Title: Os05g0499600 (Glycosyltransferase), Oryza sativa

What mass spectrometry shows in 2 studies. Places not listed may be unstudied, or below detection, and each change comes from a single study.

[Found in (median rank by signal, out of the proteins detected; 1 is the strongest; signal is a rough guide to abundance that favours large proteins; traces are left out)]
• leaf	#2200 of 7700 (2 studies, 1800 to 2500)
• seed	#2700 of 6000 (1 study)

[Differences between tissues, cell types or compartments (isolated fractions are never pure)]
• seed vs leaf [Oryza sativa]: 1.8x lower (n=3)